**Zinc finger protein 512 (Zfp512) in Mus musculus**

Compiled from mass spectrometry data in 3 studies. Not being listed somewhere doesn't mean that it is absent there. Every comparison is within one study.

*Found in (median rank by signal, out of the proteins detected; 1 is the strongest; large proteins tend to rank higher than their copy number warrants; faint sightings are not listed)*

- tendon: no. 650 of 2300 (1 study)
- Hepa 1-6 cells: no. 2500 of 4500 (1 study)

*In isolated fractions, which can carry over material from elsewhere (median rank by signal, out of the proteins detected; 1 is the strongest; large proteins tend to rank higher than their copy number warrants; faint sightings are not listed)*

- embryonic stem cells, chromatin: no. 790 of 7900 (1 study)